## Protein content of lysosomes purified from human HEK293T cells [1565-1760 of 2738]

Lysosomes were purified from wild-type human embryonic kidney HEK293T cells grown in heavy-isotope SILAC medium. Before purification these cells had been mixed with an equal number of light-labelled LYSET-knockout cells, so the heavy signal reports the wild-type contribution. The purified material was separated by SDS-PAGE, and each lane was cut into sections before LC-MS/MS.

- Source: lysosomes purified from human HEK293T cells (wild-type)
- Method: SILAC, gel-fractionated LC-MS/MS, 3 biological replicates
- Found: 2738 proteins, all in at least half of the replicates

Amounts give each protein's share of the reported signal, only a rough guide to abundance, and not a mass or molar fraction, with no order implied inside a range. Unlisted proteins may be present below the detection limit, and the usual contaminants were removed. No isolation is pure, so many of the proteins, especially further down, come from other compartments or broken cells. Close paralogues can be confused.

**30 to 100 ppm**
ABCC1: annotated in: cell membrane and basolateral cell membrane; ABCF2; ADSS2: annotated in: cytoplasm and mitochondrion; AKR7A2: annotated in: mitochondrion and Golgi; ANKRD17: annotated in: cytoplasm and nucleus; API5: annotated in: nucleus and cytoplasm; ARPC5: annotated in: cytoplasm and cytoskeleton; ATP5PF: annotated in: mitochondrion; ATP7B: annotated in: Golgi and late endosome; AURKA: annotated in: cytoplasm and cytoskeleton; BZW2: annotated in: cytoplasm; C3: annotated in: secreted and cell surface; CANT1: annotated in: endoplasmic reticulum and Golgi; CLDND1: annotated in: cell junction and tight junction; CLIC4: annotated in: cytoplasm and cytoskeleton; CNKSR3: annotated in: cytoplasm and apical cell membrane; CPT2: annotated in: mitochondrion; CUL3: annotated in: nucleus and Golgi; CYB5R1: annotated in: membrane; CYC1: annotated in: mitochondrion; DCTN1: annotated in: cytoplasm and cytoskeleton; DDX19A: annotated in: cytoplasm and nucleus; DENR: annotated in: cytoplasm; DNAJA3: annotated in: mitochondrion and cytoplasm; EIF3A: annotated in: cytoplasm; EIF4G2; EIF6: annotated in: cytoplasm and nucleus.
ELOC: annotated in: nucleus; EPB41L3; EPS15: annotated in: cytoplasm and cell membrane; FHL1: annotated in: cytoplasm and nucleus; FRAS1: annotated in: cell membrane; GATD3B; GBF1: annotated in: Golgi and endoplasmic reticulum; GFPT1; GNAO1: annotated in: cell membrane and membrane; GORASP2: annotated in: Golgi and endoplasmic reticulum; GOT1: annotated in: cytoplasm; GSTO1: annotated in: cytoplasm and cytosol; GTF3C3: annotated in: nucleus; GTPBP1: annotated in: cytoplasm; HDLBP: annotated in: cytoplasm and nucleus; HINT3: annotated in: cytoplasm and nucleus; HSDL2: annotated in: peroxisome and mitochondrion; HSPBP1; IDH1: annotated in: cytoplasm and cytosol; IFI30: annotated in: secreted and lysosome; INCENP: annotated in: nucleus and chromosome; IPO4: annotated in: cytoplasm and nucleus; KIAA0319L: annotated in: cytoplasmic granule membrane and Golgi; KIF16B: annotated in: cytoplasm and cytoskeleton; KIRREL1: annotated in: cell membrane; KLHL9; KRAS.
LTA4H: annotated in: cytoplasm; LYPLA1: annotated in: cytoplasm and cell membrane; MAGED2; MANF: annotated in: secreted and endoplasmic reticulum; MCM3: annotated in: nucleus and chromosome; MET: annotated in: membrane and secreted; MMUT: annotated in: mitochondrion and cytoplasm; MRPL37: annotated in: mitochondrion; MRPL9: annotated in: mitochondrion; NDC1: annotated in: nucleus and nuclear pore complex; NDUFA10: annotated in: mitochondrion; NDUFAF3: annotated in: nucleus and mitochondrion; NDUFV1: annotated in: mitochondrion; NIPSNAP1: annotated in: mitochondrion; NOTCH1: annotated in: cell membrane and late endosome membrane; OLA1: annotated in: cytoplasm and nucleus; P2RX4: annotated in: cell membrane and lysosome; PDCL3: annotated in: cytoplasm and perinuclear region; PDE9A: annotated in: cell projection and ruffle membrane; PI4KA: annotated in: cytoplasm and cell membrane; PIGK: annotated in: endoplasmic reticulum; PKP2: annotated in: nucleus and cell junction; PLTP: annotated in: secreted and nucleus; POGLUT3: annotated in: endoplasmic reticulum; POLR2E: annotated in: nucleus and nucleolus; PPP3CA: annotated in: cytoplasm and cell membrane; PTPRA: annotated in: cell membrane and cell junction.
QARS1: annotated in: cytoplasm and cytosol; RAB23: annotated in: cell membrane and cytoplasm; RBBP7: annotated in: nucleus; RETSAT: annotated in: endoplasmic reticulum; RHOT2: annotated in: mitochondrion; RPL9: annotated in: cytoplasm; RPLP1; RPS10: annotated in: cytoplasm and nucleus; RRM2: annotated in: cytoplasm and nucleus; SCYL2: annotated in: cytoplasmic vesicle and clathrin-coated vesicle; SETSIP: annotated in: cytoplasm and nucleus; SIRPA: annotated in: membrane; SLC23A2: annotated in: cell membrane; SLC25A24: annotated in: mitochondrion; SLC43A1: annotated in: cell membrane and apical cell membrane; SLC7A11: annotated in: cell membrane and cell projection; SLITRK5: annotated in: membrane; SNX27: annotated in: early endosome membrane and cytoplasm; STRAP: annotated in: cytoplasm and nucleus; TMEM115: annotated in: Golgi; TMEM185B: annotated in: membrane; TMUB1: annotated in: membrane and postsynaptic cell membrane; TOMM34: annotated in: cytoplasm and mitochondrion; TRIP13; TRRAP: annotated in: nucleus; UBE2M; UBL3: annotated in: cell membrane.
USP5: annotated in: cytoplasm and stress granule; WLS: annotated in: Golgi and cytoplasmic vesicle membrane; YARS2: annotated in: mitochondrion; YES1: annotated in: cell membrane and cytoplasm; ZDHHC5: annotated in: cell membrane and synapse.

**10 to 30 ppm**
ABCC5: annotated in: basolateral cell membrane and Golgi; ABHD12: annotated in: endoplasmic reticulum; ACTR1B: annotated in: cytoplasm and cytoskeleton; ALDH5A1: annotated in: mitochondrion; ANKRD46: annotated in: membrane; ATP2B4: annotated in: cell membrane and cell projection; B3GAT3: annotated in: Golgi; BAIAP2L1: annotated in: cytoplasm and cytoskeleton; CD2AP: annotated in: cytoplasm and cytoskeleton; CGN: annotated in: cell junction and tight junction; CLPB: annotated in: mitochondrion; CLPP: annotated in: mitochondrion; CLPTM1L: annotated in: endoplasmic reticulum; CMAS: annotated in: nucleus; COPS4: annotated in: cytoplasm and nucleus; COPS5: annotated in: cytoplasm and cytosol; COX7A2: annotated in: mitochondrion; CSNK2B: annotated in: nucleus; CUL1; DIP2A: annotated in: cell membrane and mitochondrion; DLL1: annotated in: apical cell membrane and cell junction; EFNB2: annotated in: cell membrane and cell junction; EIF4H: annotated in: cytoplasm and perinuclear region.
ENAH: annotated in: cytoplasm and cytoskeleton; EPPK1: annotated in: cytoplasm and cytoskeleton; F2R: annotated in: cell membrane; FTSJ1: annotated in: cytoplasm and nucleus; FUBP1: annotated in: nucleus; G3BP1: annotated in: cytoplasm and cytosol; G6PD: annotated in: cytoplasm and cytosol; GGCX: annotated in: endoplasmic reticulum; GGT7: annotated in: membrane; GPR155: annotated in: lysosome; GPT2; HGFAC: annotated in: secreted; IL13RA1: annotated in: membrane; LARS1: annotated in: cytoplasm; LNPK: annotated in: endoplasmic reticulum; MAP4: annotated in: cytoplasm and cytoskeleton; MCCC2: annotated in: mitochondrion; MTMR4: annotated in: early endosome membrane and recycling endosome membrane; MXRA7: annotated in: membrane; NCAM1: annotated in: cell membrane and secreted; NCK1: annotated in: cytoplasm and endoplasmic reticulum; NDUFB7: annotated in: mitochondrion; NUP43: annotated in: chromosome and centromere.
PCK2: annotated in: mitochondrion; PDS5B: annotated in: nucleus; PFDN2: annotated in: nucleus and cytoplasm; PFKM: annotated in: cytoplasm; PIP4P2: annotated in: late endosome membrane and lysosome; PLEC: annotated in: cytoplasm and cytoskeleton; PNP: annotated in: cytoplasm; POLR1A: annotated in: nucleus and nucleolus; PRKAG1; PSMA2: annotated in: cytoplasm and nucleus; RAB2B: annotated in: cell membrane and endoplasmic reticulum; RAD21: annotated in: nucleus and chromosome; REEP5: annotated in: endoplasmic reticulum and sarcoplasmic reticulum membrane; RNF128: annotated in: cytoplasm and endomembrane system; SCCPDH; SDF4: annotated in: Golgi and cytoplasm; SGPL1: annotated in: endoplasmic reticulum; SGTA: annotated in: cytoplasm and nucleus; SLC12A7: annotated in: cell membrane; SNX6: annotated in: early endosome and early endosome membrane; SPAG9: annotated in: cytoplasm and perinuclear region; STAM2: annotated in: cytoplasm and early endosome membrane; SUCLA2: annotated in: mitochondrion.
TECR: annotated in: endoplasmic reticulum; TMEM163: annotated in: cytoplasmic vesicle and secretory vesicle; TNIK: annotated in: nucleus and cytoplasm; TOM1L2; UBE2S; UFM1: annotated in: nucleus and cytoplasm; UNC45A: annotated in: cytoplasm and perinuclear region; VANGL2; VPS13C: annotated in: mitochondrion and lipid droplet; WASHC2A: annotated in: early endosome membrane and cell membrane; WASHC5: annotated in: cytoplasm and cytosol; YME1L1: annotated in: mitochondrion; ZNRF3: annotated in: cell membrane; ZW10: annotated in: cytoplasm and endoplasmic reticulum.